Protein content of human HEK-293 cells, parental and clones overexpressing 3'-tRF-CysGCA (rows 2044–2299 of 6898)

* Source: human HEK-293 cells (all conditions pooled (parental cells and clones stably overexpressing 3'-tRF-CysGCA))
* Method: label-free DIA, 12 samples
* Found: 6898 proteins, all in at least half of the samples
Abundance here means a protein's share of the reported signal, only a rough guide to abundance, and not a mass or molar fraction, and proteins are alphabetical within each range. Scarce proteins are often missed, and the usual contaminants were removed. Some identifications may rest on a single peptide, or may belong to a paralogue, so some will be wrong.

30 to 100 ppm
Alanine--tRNA ligase, mitochondrial (AARS2) [Q5JTZ9]; Golgi resident protein GCP60 (ACBD3) [Q9H3P7]; ADP-ribosylhydrolase ARH3 (ADPRS) [Q9NX46]; Glycogen debranching enzyme (AGL) [P35573]; 1-acyl-sn-glycerol-3-phosphate acyltransferase alpha (AGPAT1) [Q99943]; Adenylate kinase 4, mitochondrial (AK4) [P27144]; RAC-alpha serine/threonine-protein kinase (AKT1) [P31749]; Delta-1-pyrroline-5-carboxylate dehydrogenase, mitochondrial (ALDH4A1) [P30038]; Succinate-semialdehyde dehydrogenase, mitochondrial (ALDH5A1) [P51649]; Methylmalonate-semialdehyde/malonate-semialdehyde dehydrogenase [acylating], mitochondrial (ALDH6A1) [Q02252]; RNA demethylase ALKBH5 (ALKBH5) [Q6P6C2]; Annexin A4 (ANXA4) [P09525]; AP-1 complex subunit gamma-1 (AP1G1) [O43747]; AP-1 complex subunit sigma-2 (AP1S2) [P56377]; AP-2 complex subunit alpha-2 (AP2A2) [O94973]; DNA dC->dU-editing enzyme APOBEC-3C (APOBEC3C) [Q9NRW3]; RNA helicase aquarius (AQR) [O60306]; Rho guanine nucleotide exchange factor 2 (ARHGEF2) [Q92974]; AT-rich interactive domain-containing protein 1A (ARID1A) [O14497].
AT-rich interactive domain-containing protein 1B (ARID1B) [Q8NFD5]; E3 ubiquitin-protein ligase ARIH1 (ARIH1) [Q9Y4X5]; ADP-ribosylation factor-like protein 1 (ARL1) [P40616]; ADP-ribosylation factor-like protein 2 (ARL2) [P36404]; Histone chaperone ASF1A (ASF1A/ASF1B) [Q9Y294]; Tether containing UBX domain for GLUT4 (ASPSCR1) [Q9BZE9]; Outer mitochondrial transmembrane helix translocase (ATAD1) [Q8NBU5]; Activating transcription factor 7-interacting protein 1 (ATF7IP) [Q6VMQ6]; Ubiquitin-like modifier-activating enzyme ATG7 (ATG7) [O95352]; ATP synthase F(0) complex subunit j, mitochondrial (ATP5MJ) [P56378]; V-type proton ATPase subunit S1 (ATP6AP1) [Q15904]; V-type proton ATPase subunit D (ATP6V1D) [Q9Y5K8]; 2-oxoisovalerate dehydrogenase subunit alpha, mitochondrial (BCKDHA) [P12694]; Nucleosome-remodeling factor subunit BPTF (BPTF) [Q12830]; BRO1 domain-containing protein BROX (BROX) [Q5VW32]; TATA-binding protein-associated factor 172 (BTAF1) [O14981]; Uncharacterized protein C15orf39 (C15orf39) [Q6ZRI6]; Histone-arginine methyltransferase CARM1 (CARM1) [Q86X55]; Caspase-3 (CASP3) [P42574].
G2/mitotic-specific cyclin-B1 (CCNB1) [P14635]; Cyclin-K (CCNK) [O75909]; CD151 antigen (CD151) [P48509]; CD2 antigen cytoplasmic tail-binding protein 2 (CD2BP2) [O95400]; Leukocyte surface antigen CD47 (CD47) [Q08722]; CD59 glycoprotein (CD59) [P13987]; Parafibromin (CDC73) [Q6P1J9]; Cyclin-dependent kinase 11A (CDK11A/CDK11B) [Q9UQ88]; CDK5 regulatory subunit-associated protein 3 (CDK5RAP3) [Q96JB5]; Cyclin-dependent kinase 4 inhibitor B (CDKN2B/CDKN2A) [P42772]; Centromere protein V (CENPV) [Q7Z7K6]; Chromatin assembly factor 1 subunit A (CHAF1A) [Q13111]; Protein cholesin (CHLSN) [Q9BRJ6]; Cap-specific mRNA (nucleoside-2'-O-)-methyltransferase 1 (CMTR1) [Q8N1G2]; Protein cornichon homolog 1 (CNIH1) [O95406]; Coatomer subunit epsilon (COPE) [O14579]; COP9 signalosome complex subunit 5 (COPS5) [Q92905]; COP9 signalosome complex subunit 8 (COPS8) [Q99627]; Cytochrome c oxidase subunit 5B, mitochondrial (COX5B) [P10606].
Cytochrome c oxidase subunit 6B1 (COX6B1) [P14854]; Cytochrome c oxidase subunit 7C, mitochondrial (COX7C) [P15954]; Oxygen-dependent coproporphyrinogen-III oxidase, mitochondrial (CPOX) [P36551]; Cytokine receptor-like factor 3 (CRLF3) [Q8IUI8]; CWF19-like protein 1 (CWF19L1) [Q69YN2]; Dynactin subunit 4 (DCTN4) [Q9UJW0]; Probable ATP-dependent RNA helicase DDX47 (DDX47) [Q9H0S4]; Derlin-1 (DERL1) [Q9BUN8]; DNA fragmentation factor subunit alpha (DFFA) [O00273]; ATP-dependent RNA helicase DHX30 (DHX30) [Q7L2E3]; Disks large homolog 1 (DLG1) [Q12959]; DnaJ homolog subfamily B member 4 (DNAJB4/DNAJB1) [Q9UDY4]; DNA (cytosine-5)-methyltransferase 1 (DNMT1) [P26358]; Deoxynucleotidyltransferase terminal-interacting protein 1 (DNTTIP1) [Q9H147]; Deoxyhypusine hydroxylase (DOHH) [Q9BU89]; 2-(3-amino-3-carboxypropyl)histidine synthase subunit 1 (DPH1) [Q9BZG8]; Developmentally-regulated GTP-binding protein 2 (DRG2) [P55039]; Segment polarity protein dishevelled homolog DVL-2 (DVL2) [O14641]; Probable rRNA-processing protein EBP2 (EBNA1BP2) [Q99848].
Early endosome antigen 1 (EEA1) [Q15075]; EH domain-containing protein 4 (EHD4) [Q9H223]; Eukaryotic translation initiation factor 1 (EIF1) [P41567]; Eukaryotic translation initiation factor 2D (EIF2D) [P41214]; ER membrane protein complex subunit 2 (EMC2) [Q15006]; Protein enabled homolog (ENAH) [Q8N8S7]; Exocyst complex component 1 (EXOC1) [Q9NV70]; Exosome complex component RRP4 (EXOSC2) [Q13868]; Fumarylacetoacetase (FAH) [P16930]; Protein FAM3C (FAM3C) [Q92520]; Fanconi anemia group I protein (FANCI) [Q9NVI1]; Peptidyl-prolyl cis-trans isomerase FKBP1A (FKBP1A) [P62942]; Protein FRG1 (FRG1) [Q14331]; Lysosomal acid glucosylceramidase (GBA1) [P04062]; 1,4-alpha-glucan-branching enzyme (GBE1) [Q04446]; Glutaryl-CoA dehydrogenase, mitochondrial (GCDH) [Q92947]; PDZ domain-containing protein GIPC3 (GIPC3/GIPC1) [Q8TF64]; Glycosylated lysosomal membrane protein (GLMP) [Q8WWB7]; Guanine nucleotide-binding protein G(i) subunit alpha-1 (GNAI1) [P63096].
Guanine nucleotide-binding protein subunit beta-4 (GNB4/GNB2) [Q9HAV0]; Guanine nucleotide-binding protein G(I)/G(S)/G(O) subunit gamma-10 (GNG10) [P50151]; Golgin subfamily B member 1 (GOLGB1) [Q14789]; Golgi integral membrane protein 4 (GOLIM4) [O00461]; EKC/KEOPS complex subunit GON7 (GON7) [Q9BXV9]; Glycogen synthase kinase-3 alpha (GSK3A/GSK3B) [P49840]; General transcription factor IIF subunit 1 (GTF2F1) [P35269]; General transcription factor 3C polypeptide 3 (GTF3C3) [Q9Y5Q9]; General transcription factor 3C polypeptide 5 (GTF3C5) [Q9Y5Q8]; Histone H1.4 (H1-4) [P10412]; HAUS augmin-like complex subunit 5 (HAUS5) [O94927]; HCLS1-associated protein X-1 (HAX1) [O00165]; Lymphoid-specific helicase (HELLS) [Q9NRZ9]; Protein HGH1 homolog (HGH1) [Q9BTY7]; Heme oxygenase 2 (HMOX2) [P30519]; Intraflagellar transport protein 25 homolog (IFT25) [Q9Y547]; Inhibitor of nuclear factor kappa-B kinase-interacting protein (IKBIP) [Q70UQ0]; Integrin alpha-5 (ITGA5) [P08648]; Inositol 1,4,5-trisphosphate-gated calcium channel ITPR3 (ITPR3) [Q14573].
Lysine-specific demethylase 3B (KDM3B) [Q7LBC6]; KH domain-containing, RNA-binding, signal transduction-associated protein 3 (KHDRBS3) [O75525]; Kynurenine--oxoglutarate transaminase 3 (KYAT3) [Q6YP21]; LIM and SH3 domain protein 1 (LASP1) [Q14847]; Lysophosphatidylcholine acyltransferase 1 (LPCAT1) [Q8NF37]; Acyl-CoA:lysophosphatidylglycerol acyltransferase 1 (LPGAT1) [Q92604]; Alpha-2-macroglobulin receptor-associated protein (LRPAP1) [P30533]; Leucine-rich repeat-containing protein 57 (LRRC57) [Q8N9N7]; U6 snRNA-associated Sm-like protein LSm7 (LSM7) [Q9UK45]; Protein MAL2 (MAL2) [Q969L2]; Mesencephalic astrocyte-derived neurotrophic factor (MANF) [P55145]; Microtubule-associated protein RP/EB family member 3 (MAPRE3/MAPRE1) [Q9UPY8]; DNA helicase MCM8 (MCM8/MCM4) [Q9UJA3]; RNA N(6)-adenosine-methyltransferase METTL16 (METTL16) [Q86W50]; Microsomal glutathione S-transferase 1 (MGST1) [P10620]; E3 ubiquitin-protein ligase Midline-1 (MID1) [O15344]; Alternative protein MKKS (MKKS) [Q9HB66]; Protein MON2 homolog (MON2) [Q7Z3U7]; Large ribosomal subunit protein uL18m (MRPL18) [Q9H0U6].
Large ribosomal subunit protein bL21m (MRPL21) [Q7Z2W9]; Large ribosomal subunit protein uL4m (MRPL4) [Q9BYD3]; Large ribosomal subunit protein bL9m (MRPL9) [Q9BYD2]; Small ribosomal subunit protein uS2m (MRPS2) [Q9Y399]; Small ribosomal subunit protein mS23 (MRPS23) [Q9Y3D9]; Small ribosomal subunit protein mS35 (MRPS35) [P82673]; RNA-binding protein Musashi homolog 2 (MSI2) [Q96DH6]; ATP synthase F(0) complex subunit 8 (MT-ATP8) [P03928]; Myb-binding protein 1A (MYBBP1A) [Q9BQG0]; NADH dehydrogenase [ubiquinone] 1 beta subcomplex subunit 4 (NDUFB4) [O95168]; Negative elongation factor B (NELFB) [Q8WX92]; Negative elongation factor E (NELFE) [P18615]; Neudesin (NENF) [Q9UMX5]; NFU1 iron-sulfur cluster scaffold homolog, mitochondrial (NFU1) [Q9UMS0]; NF-kappa-B-repressing factor (NKRF) [O15226]; Nucleolar complex protein 2 homolog (NOC2L) [Q9Y3T9]; Nucleolar protein 14 (NOP14) [P78316]; Nuclear protein localization protein 4 homolog (NPLOC4) [Q8TAT6]; 5'-nucleotidase domain-containing protein 1 (NT5DC1) [Q5TFE4].
Nucleobindin-1 (NUCB1) [Q02818]; FMR1-interacting protein NUFIP2 (NUFIP2) [Q7Z417]; Nuclear pore complex protein Nup50 (NUP50) [Q9UKX7]; Nuclear pore complex protein Nup88 (NUP88) [Q99567]; Nucleoredoxin (NXN) [Q6DKJ4]; 2-oxoglutarate dehydrogenase complex component E1 (OGDH/OGDHL) [Q02218]; UDP-N-acetylglucosamine--peptide N-acetylglucosaminyltransferase 110 kDa subunit (OGT) [O15294]; Oxysterol-binding protein-related protein 8 (OSBPL8) [Q9BZF1]; Serine/threonine-protein kinase OSR1 (OXSR1) [O95747]; Prolyl 4-hydroxylase subunit alpha-1 (P4HA1) [P13674]; Protein kinase C and casein kinase substrate in neurons protein 2 (PACSIN2) [Q9UNF0]; Poly [ADP-ribose] polymerase 2 (PARP2) [Q9UGN5]; Protein PBDC1 (PBDC1) [Q9BVG4]; Programmed cell death protein 10 (PDCD10) [Q9BUL8]; Programmed cell death protein 2-like (PDCD2L) [Q9BRP1]; Profilin-2 (PFN2) [P35080]; PHD finger protein 6 (PHF6) [Q8IWS0]; Serine/threonine-protein kinase N2 (PKN2) [Q16513]; Pleiotropic regulator 1 (PLRG1) [O43660].
Protein O-glucosyltransferase 3 (POGLUT3) [Q7Z4H8]; DNA-directed RNA polymerases I and III subunit RPAC1 (POLR1C) [O15160]; DNA-directed RNA polymerases I, II, and III subunit RPABC2 (POLR2F) [P61218]; NADPH--cytochrome P450 reductase (POR) [P16435]; Protein phosphatase 1 regulatory subunit 12A (PPP1R12A) [O14974]; Serine/threonine-protein phosphatase 2A 55 kDa regulatory subunit B beta isoform (PPP2R2B/PPP2R2A/PPP2R2D/…) [Q00005]; Serine/threonine-protein phosphatase 4 regulatory subunit 2 (PPP4R2) [Q9NY27]; Serine/threonine-protein phosphatase 4 regulatory subunit 3A (PPP4R3A) [Q6IN85]; Serine/threonine-protein phosphatase 6 catalytic subunit (PPP6C) [O00743]; Peptidylprolyl isomerase domain and WD repeat-containing protein 1 (PPWD1) [Q96BP3]; PRA1 family protein 2 (PRAF2) [O60831]; cAMP-dependent protein kinase type II-beta regulatory subunit (PRKAR2B) [P31323]; Pre-mRNA-splicing factor 38A (PRPF38A) [Q8NAV1]; U4/U6 small nuclear ribonucleoprotein Prp4 (PRPF4) [O43172]; Proteasome assembly chaperone 2 (PSMG2) [Q969U7]; Pumilio homolog 1 (PUM1) [Q14671]; Poliovirus receptor (PVR) [P15151]; Ras-related protein Rab-35 (RAB35) [Q15286]; Ras-related protein Rab-3D (RAB3D/RAB3B/RAB13/…) [O95716].
mRNA export factor RAE1 (RAE1) [P78406]; Ras-related protein Ral-A (RALA) [P11233]; Ran-binding protein 3 (RANBP3) [Q9H6Z4]; Retinoblastoma-binding protein 5 (RBBP5) [Q15291]; RNA-binding protein 10 (RBM10) [P98175]; RNA-binding protein 12 (RBM12) [Q9NTZ6]; RNA-binding protein 4 (RBM4/RBM4B) [Q9BWF3]; RNA-binding protein 42 (RBM42) [Q9BTD8]; RCC1-like G exchanging factor-like protein (RCC1L) [Q96I51]; REST corepressor 1 (RCOR1) [Q9UKL0]; REST corepressor 2 (RCOR2/RBMX/RBMXL1) [Q8IZ40]; Serine/threonine-protein kinase RIO1 (RIOK1) [Q9BRS2]; Regulator of microtubule dynamics protein 3 (RMDN3) [Q96TC7]; Ribosomal protein S6 kinase alpha-2 (RPS6KA2/RPS6KA1/RPS6KA3) [Q15349]; RRP15-like protein (RRP15) [Q9Y3B9]; RNA 3'-terminal phosphate cyclase (RTCA) [O00442]; Phosphatidylinositol-3-phosphatase SAC1 (SACM1L) [Q9NTJ5]; Secretory carrier-associated membrane protein 2 (SCAMP2) [O15127]; Translocation protein SEC63 homolog (SEC63) [Q9UGP8].
Septin-11 (SEPTIN11/SEPTIN6) [Q9NVA2]; Neuronal-specific septin-3 (SEPTIN3) [Q9UH03]; Serine incorporator 1 (SERINC1) [Q9NRX5]; Electrogenic aspartate/glutamate antiporter SLC25A12, mitochondrial (SLC25A12) [O75746]; Putative small nuclear ribonucleoprotein G-like protein 15 (SNRPGP15/SNRPG) [A8MWD9]; Serine palmitoyltransferase 2 (SPTLC2) [O15270]; Proto-oncogene tyrosine-protein kinase Src (SRC/YES1) [P12931]; Splicing regulatory glutamine/lysine-rich protein 1 (SREK1) [Q8WXA9]; Cohesin subunit SA-2 (STAG2) [Q8N3U4]; Signal transducing adapter molecule 1 (STAM) [Q92783]; Serine/threonine-protein kinase 3 (STK3/STK4) [Q13188]; SURP and G-patch domain-containing protein 2 (SUGP2) [Q8IX01]; SUN domain-containing protein 2 (SUN2) [Q9UH99]; Synaptogyrin-2 (SYNGR2) [O43760]; Tubulin-specific chaperone C (TBCC) [Q15814]; Tubulin-specific chaperone D (TBCD) [Q9BTW9]; Telomere length regulation protein TEL2 homolog (TELO2) [Q9Y4R8]; THO complex subunit 1 (THOC1) [Q96FV9]; Transmembrane 9 superfamily member 1 (TM9SF1) [O15321].
Transmembrane emp24 domain-containing protein 7 (TMED7) [Q9Y3B3]; Putative divalent cation/proton antiporter TMEM165 (TMEM165) [Q9HC07]; Transmembrane protein 43 (TMEM43) [Q9BTV4]; Transmembrane protein 70, mitochondrial (TMEM70) [Q9BUB7]; Thymosin beta-10 (TMSB10) [P63313]; Thymosin beta-4 (TMSB4X) [P62328]; Protein disulfide-isomerase TMX3 (TMX3) [Q96JJ7]; DNA topoisomerase 2-binding protein 1 (TOPBP1) [Q92547]; E3 ubiquitin/ISG15 ligase TRIM25 (TRIM25) [Q14258]; Tripartite motif-containing protein 26 (TRIM26) [Q12899]; tRNA methyltransferase 10 homolog C (TRMT10C) [Q7L0Y3]; tRNA (guanine(27)-N(2))-dimethyltransferase (TRMT1L) [Q7Z2T5]; Tubulin gamma-1 chain (TUBG1) [P23258]; Twinfilin-1 (TWF1/TWF2) [Q12792]; Alpha-taxilin (TXLNA/TXLNB/TXLNG) [P40222]; Ubiquitin-conjugating enzyme E2 Z (UBE2Z) [Q9H832]; E3 ubiquitin-protein ligase UBR4 (UBR4) [Q5T4S7]; Ubiquitin carboxyl-terminal hydrolase 24 (USP24) [Q9UPU5]; Vacuolar protein sorting-associated protein 29 (VPS29) [Q9UBQ0].
Vacuolar protein sorting-associated protein 4A (VPS4A) [Q9UN37]; Wings apart-like protein homolog (WAPL) [Q7Z5K2]; Actin nucleation-promoting factor WASL (WASL) [O00401]; WD repeat-containing protein 36 (WDR36) [Q8NI36]; WD repeat-containing protein 48 (WDR48) [Q8TAF3]; WD repeat-containing protein 5 (WDR5) [P61964]; DNA repair protein XRCC4 (XRCC4) [Q13426]; Transcriptional repressor protein YY1 (YY1) [P25490]; Zinc finger CCCH-type antiviral protein 1 (ZC3HAV1) [Q7Z2W4].